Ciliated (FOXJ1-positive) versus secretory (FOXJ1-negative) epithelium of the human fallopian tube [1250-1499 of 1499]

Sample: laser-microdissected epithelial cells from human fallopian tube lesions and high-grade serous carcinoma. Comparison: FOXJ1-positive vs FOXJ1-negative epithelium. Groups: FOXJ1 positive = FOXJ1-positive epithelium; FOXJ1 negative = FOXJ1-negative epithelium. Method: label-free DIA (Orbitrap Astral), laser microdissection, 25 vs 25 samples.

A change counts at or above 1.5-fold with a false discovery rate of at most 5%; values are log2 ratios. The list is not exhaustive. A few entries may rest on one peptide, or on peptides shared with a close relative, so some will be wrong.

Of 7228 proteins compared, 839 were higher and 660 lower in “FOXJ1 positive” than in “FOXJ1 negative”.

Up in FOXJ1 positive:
{"gene": "TRADD", "log2_fold_change": "+0.7", "consistent_replicates": "25/25", "q": "5e-09"}
{"gene": "SYTL1", "log2_fold_change": "+0.7", "consistent_replicates": "25/25", "q": "4e-10"}
{"gene": "ARL3", "log2_fold_change": "+0.7", "consistent_replicates": "25/25", "q": "5e-08"}
{"gene": "TRAPPC6A", "log2_fold_change": "+0.7", "consistent_replicates": "19/20", "q": 0.004}
{"gene": "RAB4B", "log2_fold_change": "+0.7", "consistent_replicates": "24/25", "q": "7e-07"}
{"gene": "MTCL2", "log2_fold_change": "+0.7", "consistent_replicates": "21/21", "q": "7e-05"}
{"gene": "IFT22", "log2_fold_change": "+0.7", "consistent_replicates": "25/25", "q": "1e-06"}
{"gene": "PRPF40B", "log2_fold_change": "+0.7", "consistent_replicates": "25/25", "q": "1e-09"}
{"gene": "GDAP2", "log2_fold_change": "+0.7", "consistent_replicates": "25/25", "q": "2e-06"}
{"gene": "P4HTM", "log2_fold_change": "+0.7", "consistent_replicates": "24/25", "q": "1e-07"}
{"gene": "EPB41L4A", "log2_fold_change": "+0.7", "consistent_replicates": "22/24", "q": 0.0001}
{"gene": "GXYLT1", "log2_fold_change": "+0.7", "consistent_replicates": "24/25", "q": 0.0002}
{"gene": "TTC9", "log2_fold_change": "+0.7", "consistent_replicates": "23/25", "q": 0.004}
{"gene": "SMYD3", "log2_fold_change": "+0.7", "consistent_replicates": "24/25", "q": "4e-06"}
{"gene": "NEIL1", "log2_fold_change": "+0.7", "consistent_replicates": "24/24", "q": "3e-07"}
{"gene": "CTSS", "log2_fold_change": "+0.7", "consistent_replicates": "22/25", "q": 0.0008}
{"gene": "ARRB1", "log2_fold_change": "+0.7", "consistent_replicates": "22/24", "q": 0.0006}
{"gene": "MGST3", "log2_fold_change": "+0.7", "consistent_replicates": "25/25", "q": "1e-08"}
{"gene": "MNS1", "log2_fold_change": "+0.7", "consistent_replicates": "22/25", "q": 0.007}
{"gene": "NR3C1", "log2_fold_change": "+0.7", "consistent_replicates": "24/25", "q": "2e-06"}
{"gene": "ANXA4", "log2_fold_change": "+0.7", "consistent_replicates": "24/25", "q": "6e-06"}
{"gene": "EML1", "log2_fold_change": "+0.7", "consistent_replicates": "25/25", "q": "6e-10"}
{"gene": "FMO4", "log2_fold_change": "+0.7", "consistent_replicates": "23/23", "q": 0.0003}
{"gene": "SFI1", "log2_fold_change": "+0.7", "consistent_replicates": "21/22", "q": 0.002}
{"gene": "KBTBD4", "log2_fold_change": "+0.7", "consistent_replicates": "25/25", "q": "2e-11"}
{"gene": "SNAPC4", "log2_fold_change": "+0.7", "consistent_replicates": "25/25", "q": "1e-08"}
{"gene": "ATP6AP1", "log2_fold_change": "+0.7", "consistent_replicates": "25/25", "q": "7e-09"}
{"gene": "SPG21", "log2_fold_change": "+0.7", "consistent_replicates": "24/25", "q": "1e-07"}
{"gene": "DNMT1", "log2_fold_change": "+0.7", "consistent_replicates": "25/25", "q": "7e-11"}
{"gene": "CFAP99", "log2_fold_change": "+0.7", "consistent_replicates": "17/19", "q": 0.03}
{"gene": "C6orf132", "log2_fold_change": "+0.7", "consistent_replicates": "23/25", "q": 0.0002}
{"gene": "IQGAP2", "log2_fold_change": "+0.7", "consistent_replicates": "24/25", "q": "2e-06"}
{"gene": "CSNK1E", "log2_fold_change": "+0.7", "consistent_replicates": "24/25", "q": "4e-05"}
{"gene": "AP1S3", "log2_fold_change": "+0.7", "consistent_replicates": "22/23", "q": 0.005}
{"gene": "RBM27", "log2_fold_change": "+0.7", "consistent_replicates": "25/25", "q": "4e-11"}
{"gene": "CAT", "log2_fold_change": "+0.7", "consistent_replicates": "25/25", "q": "6e-06"}
{"gene": "SPATA7", "log2_fold_change": "+0.7", "consistent_replicates": "20/21", "q": 0.0002}
{"gene": "IQCB1", "log2_fold_change": "+0.7", "consistent_replicates": "23/25", "q": "6e-07"}
{"gene": "PUS3", "log2_fold_change": "+0.7", "consistent_replicates": "13/14", "q": 0.0001}
{"gene": "VWA7", "log2_fold_change": "+0.7", "consistent_replicates": "22/25", "q": "9e-05"}
{"gene": "DOP1B", "log2_fold_change": "+0.7", "consistent_replicates": "23/25", "q": "2e-06"}
{"gene": "CEP350", "log2_fold_change": "+0.7", "consistent_replicates": "23/23", "q": "3e-05"}
{"gene": "TCTE1", "log2_fold_change": "+0.7", "consistent_replicates": "22/23", "q": 0.001}
{"gene": "HSF1", "log2_fold_change": "+0.7", "consistent_replicates": "25/25", "q": "2e-08"}
{"gene": "GIPC2", "log2_fold_change": "+0.7", "consistent_replicates": "18/21", "q": 0.01}
{"gene": "CFAP263", "log2_fold_change": "+0.7", "consistent_replicates": "21/22", "q": 0.01}
{"gene": "CTSH", "log2_fold_change": "+0.7", "consistent_replicates": "19/25", "q": 0.008}
{"gene": "PRKAR2A", "log2_fold_change": "+0.7", "consistent_replicates": "24/25", "q": "4e-10"}
{"gene": "NAAA", "log2_fold_change": "+0.7", "consistent_replicates": "20/25", "q": 0.001}
{"gene": "CES2", "log2_fold_change": "+0.7", "consistent_replicates": "17/21", "q": 0.007}
{"gene": "CDKL1", "log2_fold_change": "+0.7", "consistent_replicates": "23/24", "q": 0.004}
{"gene": "TMEM65", "log2_fold_change": "+0.7", "consistent_replicates": "23/24", "q": "9e-06"}
{"gene": "ATP6V0D1", "log2_fold_change": "+0.7", "consistent_replicates": "25/25", "q": "1e-07"}
{"gene": "IDH3B", "log2_fold_change": "+0.7", "consistent_replicates": "24/25", "q": "2e-09"}
{"gene": "ST13", "log2_fold_change": "+0.7", "consistent_replicates": "24/25", "q": "1e-08"}
{"gene": "FAM83F", "log2_fold_change": "+0.7", "consistent_replicates": "16/19", "q": 0.02}
{"gene": "OXLD1", "log2_fold_change": "+0.7", "consistent_replicates": "23/25", "q": 0.0002}
{"gene": "TOM1", "log2_fold_change": "+0.7", "consistent_replicates": "24/25", "q": "1e-08"}
{"gene": "SLFN13", "log2_fold_change": "+0.7", "consistent_replicates": "20/23", "q": 0.003}
{"gene": "VPS13A", "log2_fold_change": "+0.7", "consistent_replicates": "25/25", "q": "6e-10"}
{"gene": "TCIRG1", "log2_fold_change": "+0.7", "consistent_replicates": "25/25", "q": 0.0003}
{"gene": "ACLY", "log2_fold_change": "+0.7", "consistent_replicates": "25/25", "q": "2e-10"}
{"gene": "DNAJA1", "log2_fold_change": "+0.7", "consistent_replicates": "25/25", "q": "4e-10"}
{"gene": "OTUD4", "log2_fold_change": "+0.7", "consistent_replicates": "25/25", "q": "3e-10"}
{"gene": "NPC2", "log2_fold_change": "+0.7", "consistent_replicates": "20/25", "q": 0.002}
{"gene": "VARS2", "log2_fold_change": "+0.7", "consistent_replicates": "25/25", "q": "6e-06"}
{"gene": "ACOT9", "log2_fold_change": "+0.7", "consistent_replicates": "25/25", "q": "4e-10"}
{"gene": "ASAH1", "log2_fold_change": "+0.7", "consistent_replicates": "24/25", "q": "2e-07"}
{"gene": "GYG2", "log2_fold_change": "+0.7", "consistent_replicates": "21/25", "q": 0.004}
{"gene": "MTCH2", "log2_fold_change": "+0.7", "consistent_replicates": "24/25", "q": "6e-08"}
{"gene": "CKMT1A", "log2_fold_change": "+0.7", "consistent_replicates": "21/25", "q": 0.0008}
{"gene": "DNAAF11", "log2_fold_change": "+0.7", "consistent_replicates": "25/25", "q": "8e-06"}
{"gene": "PIERCE1", "log2_fold_change": "+0.7", "consistent_replicates": "19/24", "q": 0.02}
{"gene": "ZBTB33", "log2_fold_change": "+0.7", "consistent_replicates": "12/14", "q": 0.05}
{"gene": "B4GALT4", "log2_fold_change": "+0.7", "consistent_replicates": "23/25", "q": 0.0002}
{"gene": "SSBP4", "log2_fold_change": "+0.7", "consistent_replicates": "19/23", "q": 0.004}
{"gene": "STK35", "log2_fold_change": "+0.7", "consistent_replicates": "18/19", "q": 0.01}
{"gene": "LMO7", "log2_fold_change": "+0.7", "consistent_replicates": "24/25", "q": "2e-05"}
{"gene": "BAIAP2L1", "log2_fold_change": "+0.7", "consistent_replicates": "24/25", "q": "1e-05"}
{"gene": "RGS22", "log2_fold_change": "+0.7", "consistent_replicates": "15/17", "q": 0.03}
{"gene": "UGP2", "log2_fold_change": "+0.7", "consistent_replicates": "25/25", "q": "3e-09"}
{"gene": "INTS6L", "log2_fold_change": "+0.7", "consistent_replicates": "23/24", "q": "5e-07"}
{"gene": "MINDY4", "log2_fold_change": "+0.7", "consistent_replicates": "22/25", "q": 0.0004}
{"gene": "POLRMT", "log2_fold_change": "+0.7", "consistent_replicates": "12/13", "q": 0.008}
{"gene": "ADCK5", "log2_fold_change": "+0.7", "consistent_replicates": "19/23", "q": 0.008}
{"gene": "KIF27", "log2_fold_change": "+0.7", "consistent_replicates": "25/25", "q": "6e-09"}
{"gene": "GPX4", "log2_fold_change": "+0.7", "consistent_replicates": "25/25", "q": "9e-10"}
{"gene": "STAU1", "log2_fold_change": "+0.7", "consistent_replicates": "25/25", "q": "1e-11"}
{"gene": "NCS1", "log2_fold_change": "+0.7", "consistent_replicates": "24/24", "q": "3e-05"}
{"gene": "H1-10", "log2_fold_change": "+0.7", "consistent_replicates": "25/25", "q": "6e-08"}
{"gene": "CEP162", "log2_fold_change": "+0.7", "consistent_replicates": "21/25", "q": 0.006}
{"gene": "IQUB", "log2_fold_change": "+0.7", "consistent_replicates": "19/22", "q": 0.02}
{"gene": "PIH1D1", "log2_fold_change": "+0.7", "consistent_replicates": "25/25", "q": "2e-11"}
{"gene": "LIPT2", "log2_fold_change": "+0.7", "consistent_replicates": "24/24", "q": "2e-06"}
{"gene": "RBP1", "log2_fold_change": "+0.7", "consistent_replicates": "24/25", "q": "4e-05"}
{"gene": "ERCC1", "log2_fold_change": "+0.7", "consistent_replicates": "24/24", "q": "5e-07"}
{"gene": "CALM1/CALM2/CALM3", "log2_fold_change": "+0.7", "consistent_replicates": "25/25", "q": "6e-08"}
{"gene": "CEP43", "log2_fold_change": "+0.7", "consistent_replicates": "25/25", "q": "2e-08"}
{"gene": "PYGB", "log2_fold_change": "+0.7", "consistent_replicates": "22/25", "q": 0.0009}
{"gene": "AP3M2", "log2_fold_change": "+0.7", "consistent_replicates": "21/24", "q": "3e-05"}
{"gene": "PPP4R3B", "log2_fold_change": "+0.7", "consistent_replicates": "25/25", "q": "3e-08"}
{"gene": "GALC", "log2_fold_change": "+0.7", "consistent_replicates": "19/25", "q": 0.002}
{"gene": "CIBAR1", "log2_fold_change": "+0.7", "consistent_replicates": "20/22", "q": 0.001}
{"gene": "EPB41L4B", "log2_fold_change": "+0.7", "consistent_replicates": "23/25", "q": 0.0002}
{"gene": "HAT1", "log2_fold_change": "+0.7", "consistent_replicates": "22/24", "q": "4e-05"}
{"gene": "IMPA1", "log2_fold_change": "+0.7", "consistent_replicates": "25/25", "q": "1e-05"}
{"gene": "CCDC126", "log2_fold_change": "+0.7", "consistent_replicates": "21/21", "q": 0.0005}
{"gene": "TBC1D22B", "log2_fold_change": "+0.7", "consistent_replicates": "23/24", "q": "6e-07"}
{"gene": "STXBP1", "log2_fold_change": "+0.7", "consistent_replicates": "23/25", "q": "4e-07"}
{"gene": "CEP170", "log2_fold_change": "+0.7", "consistent_replicates": "25/25", "q": "2e-08"}
{"gene": "RNPEP", "log2_fold_change": "+0.7", "consistent_replicates": "24/25", "q": "1e-09"}
{"gene": "HEMK2", "log2_fold_change": "+0.7", "consistent_replicates": "21/25", "q": 0.0002}
{"gene": "FLCN", "log2_fold_change": "+0.7", "consistent_replicates": "21/24", "q": 0.001}
{"gene": "PPP5C", "log2_fold_change": "+0.7", "consistent_replicates": "24/25", "q": "2e-08"}
{"gene": "GBE1", "log2_fold_change": "+0.7", "consistent_replicates": "25/25", "q": "3e-11"}
{"gene": "ODF2L", "log2_fold_change": "+0.7", "consistent_replicates": "23/23", "q": "2e-05"}
{"gene": "IDH3G", "log2_fold_change": "+0.6", "consistent_replicates": "24/25", "q": "4e-05"}
{"gene": "NUDT18", "log2_fold_change": "+0.6", "consistent_replicates": "24/25", "q": "1e-06"}
{"gene": "RHBDD2", "log2_fold_change": "+0.6", "consistent_replicates": "20/22", "q": "1e-05"}
{"gene": "PTGES3", "log2_fold_change": "+0.6", "consistent_replicates": "24/25", "q": "8e-08"}
{"gene": "CFAP54", "log2_fold_change": "+0.6", "consistent_replicates": "16/17", "q": 0.02}
{"gene": "TWF1", "log2_fold_change": "+0.6", "consistent_replicates": "25/25", "q": "6e-09"}
{"gene": "ABHD10", "log2_fold_change": "+0.6", "consistent_replicates": "25/25", "q": "1e-08"}
{"gene": "SAAL1", "log2_fold_change": "+0.6", "consistent_replicates": "25/25", "q": "1e-08"}
{"gene": "CPEB4", "log2_fold_change": "+0.6", "consistent_replicates": "22/24", "q": 0.0008}
{"gene": "CFAP36", "log2_fold_change": "+0.6", "consistent_replicates": "20/24", "q": 0.002}
{"gene": "NUCB2", "log2_fold_change": "+0.6", "consistent_replicates": "25/25", "q": 0.002}
{"gene": "CCDC134", "log2_fold_change": "+0.6", "consistent_replicates": "25/25", "q": "2e-08"}
{"gene": "PDXP", "log2_fold_change": "+0.6", "consistent_replicates": "24/25", "q": "1e-07"}
{"gene": "ABITRAM", "log2_fold_change": "+0.6", "consistent_replicates": "21/21", "q": 0.0002}
{"gene": "RAB11FIP1", "log2_fold_change": "+0.6", "consistent_replicates": "22/25", "q": "7e-05"}
{"gene": "CFAP210", "log2_fold_change": "+0.6", "consistent_replicates": "17/23", "q": 0.02}
{"gene": "ZC3H6", "log2_fold_change": "+0.6", "consistent_replicates": "25/25", "q": "1e-06"}
{"gene": "CAPS2", "log2_fold_change": "+0.6", "consistent_replicates": "16/19", "q": 0.04}
{"gene": "GGA1", "log2_fold_change": "+0.6", "consistent_replicates": "25/25", "q": "9e-10"}
{"gene": "TMEM256", "log2_fold_change": "+0.6", "consistent_replicates": "22/24", "q": "2e-05"}
{"gene": "WFS1", "log2_fold_change": "+0.6", "consistent_replicates": "24/25", "q": "3e-06"}
{"gene": "TC2N", "log2_fold_change": "+0.6", "consistent_replicates": "20/23", "q": 0.002}
{"gene": "APPL2", "log2_fold_change": "+0.6", "consistent_replicates": "24/25", "q": "1e-07"}
{"gene": "OAS2", "log2_fold_change": "+0.6", "consistent_replicates": "19/24", "q": 0.007}
{"gene": "CFAP206", "log2_fold_change": "+0.6", "consistent_replicates": "22/24", "q": 0.006}
{"gene": "NAF1", "log2_fold_change": "+0.6", "consistent_replicates": "23/24", "q": "2e-05"}
{"gene": "RMDN3", "log2_fold_change": "+0.6", "consistent_replicates": "25/25", "q": "1e-10"}
{"gene": "MYO1E", "log2_fold_change": "+0.6", "consistent_replicates": "25/25", "q": "2e-09"}
{"gene": "SLC22A4", "log2_fold_change": "+0.6", "consistent_replicates": "21/24", "q": 0.04}
{"gene": "SCAMP4", "log2_fold_change": "+0.6", "consistent_replicates": "23/25", "q": "8e-07"}
{"gene": "PEX7", "log2_fold_change": "+0.6", "consistent_replicates": "24/25", "q": 0.0002}
{"gene": "PAPSS1", "log2_fold_change": "+0.6", "consistent_replicates": "25/25", "q": "6e-09"}
{"gene": "GDI1", "log2_fold_change": "+0.6", "consistent_replicates": "24/25", "q": "2e-07"}
{"gene": "ME1", "log2_fold_change": "+0.6", "consistent_replicates": "21/24", "q": 0.01}
{"gene": "ATAD3A", "log2_fold_change": "+0.6", "consistent_replicates": "25/25", "q": "8e-09"}
{"gene": "TANC2", "log2_fold_change": "+0.6", "consistent_replicates": "22/25", "q": "6e-05"}
{"gene": "NLRX1", "log2_fold_change": "+0.6", "consistent_replicates": "23/25", "q": "1e-06"}
{"gene": "ANGEL2", "log2_fold_change": "+0.6", "consistent_replicates": "18/20", "q": 0.0004}
{"gene": "TMEM59", "log2_fold_change": "+0.6", "consistent_replicates": "19/20", "q": 0.03}
{"gene": "QSOX2", "log2_fold_change": "+0.6", "consistent_replicates": "22/25", "q": "5e-05"}
{"gene": "AMDHD2", "log2_fold_change": "+0.6", "consistent_replicates": "22/25", "q": "2e-05"}
{"gene": "PDK4", "log2_fold_change": "+0.6", "consistent_replicates": "19/21", "q": 0.02}
{"gene": "GALNS", "log2_fold_change": "+0.6", "consistent_replicates": "22/25", "q": "9e-05"}
{"gene": "TBC1D19", "log2_fold_change": "+0.6", "consistent_replicates": "25/25", "q": 0.0005}
{"gene": "LCA5", "log2_fold_change": "+0.6", "consistent_replicates": "22/24", "q": 0.002}
{"gene": "TACC2", "log2_fold_change": "+0.6", "consistent_replicates": "25/25", "q": "8e-09"}
{"gene": "KIAA1671", "log2_fold_change": "+0.6", "consistent_replicates": "24/25", "q": 0.0002}
{"gene": "INPP4B", "log2_fold_change": "+0.6", "consistent_replicates": "13/14", "q": 0.02}
{"gene": "EPPK1", "log2_fold_change": "+0.6", "consistent_replicates": "22/25", "q": 0.0003}
{"gene": "ZKSCAN1", "log2_fold_change": "+0.6", "consistent_replicates": "22/25", "q": 0.0002}
{"gene": "NKIRAS1", "log2_fold_change": "+0.6", "consistent_replicates": "22/23", "q": "7e-05"}
{"gene": "KDM1B", "log2_fold_change": "+0.6", "consistent_replicates": "22/24", "q": "3e-05"}
{"gene": "TDRD7", "log2_fold_change": "+0.6", "consistent_replicates": "23/25", "q": "2e-05"}
{"gene": "CEP68", "log2_fold_change": "+0.6", "consistent_replicates": "14/16", "q": 0.04}
{"gene": "CCDC180", "log2_fold_change": "+0.6", "consistent_replicates": "17/20", "q": 0.03}
{"gene": "DPYSL2", "log2_fold_change": "+0.6", "consistent_replicates": "23/25", "q": 0.0009}
{"gene": "ZMIZ2", "log2_fold_change": "+0.6", "consistent_replicates": "19/23", "q": 0.002}
{"gene": "PLS1", "log2_fold_change": "+0.6", "consistent_replicates": "24/25", "q": "9e-05"}
{"gene": "TMT1A", "log2_fold_change": "+0.6", "consistent_replicates": "24/25", "q": "1e-05"}
{"gene": "TSPAN3", "log2_fold_change": "+0.6", "consistent_replicates": "22/24", "q": 0.005}
{"gene": "TMF1", "log2_fold_change": "+0.6", "consistent_replicates": "25/25", "q": "7e-08"}
{"gene": "OTUD7B", "log2_fold_change": "+0.6", "consistent_replicates": "24/25", "q": "6e-06"}
{"gene": "MAOA", "log2_fold_change": "+0.6", "consistent_replicates": "21/25", "q": 0.002}
{"gene": "MSI2", "log2_fold_change": "+0.6", "consistent_replicates": "25/25", "q": "1e-09"}
{"gene": "CUL9", "log2_fold_change": "+0.6", "consistent_replicates": "25/25", "q": "1e-08"}
{"gene": "TUBB", "log2_fold_change": "+0.6", "consistent_replicates": "25/25", "q": "4e-09"}
{"gene": "TBCEL", "log2_fold_change": "+0.6", "consistent_replicates": "25/25", "q": "3e-10"}
{"gene": "MBP", "log2_fold_change": "+0.6", "consistent_replicates": "22/23", "q": "5e-05"}
{"gene": "IRF9", "log2_fold_change": "+0.6", "consistent_replicates": "20/25", "q": 0.001}
{"gene": "TMEM143", "log2_fold_change": "+0.6", "consistent_replicates": "24/25", "q": 0.0003}
{"gene": "PDHX", "log2_fold_change": "+0.6", "consistent_replicates": "23/25", "q": "1e-06"}
{"gene": "RBM47", "log2_fold_change": "+0.6", "consistent_replicates": "25/25", "q": "4e-14"}
{"gene": "MAK", "log2_fold_change": "+0.6", "consistent_replicates": "22/24", "q": 0.003}
{"gene": "STXBP4", "log2_fold_change": "+0.6", "consistent_replicates": "23/25", "q": 0.002}
{"gene": "LACTB2", "log2_fold_change": "+0.6", "consistent_replicates": "19/22", "q": 0.02}
{"gene": "AKR1D1", "log2_fold_change": "+0.6", "consistent_replicates": "22/25", "q": 0.0007}
{"gene": "AKAP8L", "log2_fold_change": "+0.6", "consistent_replicates": "25/25", "q": 0.0002}
{"gene": "GRSF1", "log2_fold_change": "+0.6", "consistent_replicates": "25/25", "q": "1e-06"}
{"gene": "SLC25A24", "log2_fold_change": "+0.6", "consistent_replicates": "25/25", "q": "1e-07"}
{"gene": "CYB561", "log2_fold_change": "+0.6", "consistent_replicates": "18/20", "q": 0.004}
{"gene": "CCDC69", "log2_fold_change": "+0.6", "consistent_replicates": "22/25", "q": 0.002}
{"gene": "ACADM", "log2_fold_change": "+0.6", "consistent_replicates": "20/25", "q": 0.002}
{"gene": "TRIM32", "log2_fold_change": "+0.6", "consistent_replicates": "25/25", "q": "4e-07"}
{"gene": "CA5B", "log2_fold_change": "+0.6", "consistent_replicates": "19/24", "q": 0.03}
{"gene": "LRRC20", "log2_fold_change": "+0.6", "consistent_replicates": "16/19", "q": 0.02}
{"gene": "PEX6", "log2_fold_change": "+0.6", "consistent_replicates": "24/25", "q": "2e-07"}
{"gene": "RBM5", "log2_fold_change": "+0.6", "consistent_replicates": "25/25", "q": "2e-11"}
{"gene": "TBC1D31", "log2_fold_change": "+0.6", "consistent_replicates": "16/19", "q": 0.05}
{"gene": "HIBADH", "log2_fold_change": "+0.6", "consistent_replicates": "25/25", "q": "9e-07"}
{"gene": "KIFBP", "log2_fold_change": "+0.6", "consistent_replicates": "25/25", "q": "1e-05"}
{"gene": "WDR13", "log2_fold_change": "+0.6", "consistent_replicates": "25/25", "q": "1e-07"}
{"gene": "MTFMT", "log2_fold_change": "+0.6", "consistent_replicates": "24/24", "q": "2e-05"}
{"gene": "TPP2", "log2_fold_change": "+0.6", "consistent_replicates": "24/25", "q": "8e-08"}
{"gene": "SSB", "log2_fold_change": "+0.6", "consistent_replicates": "25/25", "q": "7e-12"}
{"gene": "EFHD2", "log2_fold_change": "+0.6", "consistent_replicates": "24/25", "q": "4e-08"}
{"gene": "CCDC191", "log2_fold_change": "+0.6", "consistent_replicates": "23/24", "q": 0.007}
{"gene": "NIPSNAP3B", "log2_fold_change": "+0.6", "consistent_replicates": "17/22", "q": 0.04}
{"gene": "CEP20", "log2_fold_change": "+0.6", "consistent_replicates": "21/22", "q": 0.01}

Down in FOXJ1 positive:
{"gene": "EPN3", "log2_fold_change": -0.6, "consistent_replicates": "13/15", "q": 0.0006}
{"gene": "PAK1IP1", "log2_fold_change": -0.6, "consistent_replicates": "10/14", "q": 0.03}
{"gene": "SSR3", "log2_fold_change": -0.6, "consistent_replicates": "24/25", "q": "2e-09"}
{"gene": "NUP210", "log2_fold_change": -0.6, "consistent_replicates": "25/25", "q": "7e-09"}
{"gene": "CMSS1", "log2_fold_change": -0.6, "consistent_replicates": "13/16", "q": 0.02}
{"gene": "SZRD1", "log2_fold_change": -0.6, "consistent_replicates": "23/23", "q": "2e-07"}
{"gene": "RBCK1", "log2_fold_change": -0.6, "consistent_replicates": "21/25", "q": "1e-05"}
{"gene": "RPL8", "log2_fold_change": -0.6, "consistent_replicates": "25/25", "q": "3e-10"}
{"gene": "RPL39/RPL39P5", "log2_fold_change": -0.6, "consistent_replicates": "23/25", "q": "3e-05"}
{"gene": "TMPO", "log2_fold_change": -0.6, "consistent_replicates": "24/25", "q": "5e-07"}
{"gene": "PXK", "log2_fold_change": -0.6, "consistent_replicates": "16/19", "q": 0.006}
{"gene": "DPY19L3", "log2_fold_change": -0.6, "consistent_replicates": "16/16", "q": 0.0006}
{"gene": "DPYD", "log2_fold_change": -0.6, "consistent_replicates": "21/24", "q": 0.0009}
{"gene": "NMT1", "log2_fold_change": -0.6, "consistent_replicates": "24/25", "q": "3e-08"}
{"gene": "KIAA1217", "log2_fold_change": -0.6, "consistent_replicates": "25/25", "q": "5e-08"}
{"gene": "KIRREL1", "log2_fold_change": -0.6, "consistent_replicates": "10/14", "q": 0.02}
{"gene": "FAM110C", "log2_fold_change": -0.6, "consistent_replicates": "13/18", "q": 0.01}
{"gene": "FKBP1A", "log2_fold_change": -0.6, "consistent_replicates": "24/25", "q": "7e-08"}
{"gene": "RPL34", "log2_fold_change": -0.6, "consistent_replicates": "25/25", "q": "3e-10"}
{"gene": "EPS8L1", "log2_fold_change": -0.6, "consistent_replicates": "24/25", "q": "1e-07"}
{"gene": "MGME1", "log2_fold_change": -0.6, "consistent_replicates": "14/16", "q": 0.001}
{"gene": "PARP1", "log2_fold_change": -0.6, "consistent_replicates": "25/25", "q": "9e-10"}
{"gene": "RRM1", "log2_fold_change": -0.6, "consistent_replicates": "19/22", "q": 0.0006}
{"gene": "ABCF1", "log2_fold_change": -0.6, "consistent_replicates": "25/25", "q": "5e-12"}
{"gene": "S100A10", "log2_fold_change": -0.6, "consistent_replicates": "22/25", "q": 0.0006}
{"gene": "QDPR", "log2_fold_change": -0.6, "consistent_replicates": "23/25", "q": "9e-05"}
{"gene": "FLNC", "log2_fold_change": -0.6, "consistent_replicates": "25/25", "q": "3e-06"}
{"gene": "LENG9", "log2_fold_change": -0.6, "consistent_replicates": "21/24", "q": 0.0006}
{"gene": "BLOC1S6", "log2_fold_change": -0.6, "consistent_replicates": "17/20", "q": 0.004}
{"gene": "UTP15", "log2_fold_change": -0.6, "consistent_replicates": "23/24", "q": "1e-06"}
{"gene": "RPL27", "log2_fold_change": -0.6, "consistent_replicates": "25/25", "q": "2e-07"}
{"gene": "SUMF2", "log2_fold_change": -0.6, "consistent_replicates": "24/25", "q": "4e-07"}
{"gene": "MAP7D1", "log2_fold_change": -0.6, "consistent_replicates": "19/21", "q": 0.0003}
{"gene": "PMF1", "log2_fold_change": -0.6, "consistent_replicates": "20/22", "q": 0.0003}
{"gene": "ATIC", "log2_fold_change": -0.6, "consistent_replicates": "25/25", "q": "2e-08"}
{"gene": "CD82", "log2_fold_change": -0.6, "consistent_replicates": "23/25", "q": 0.008}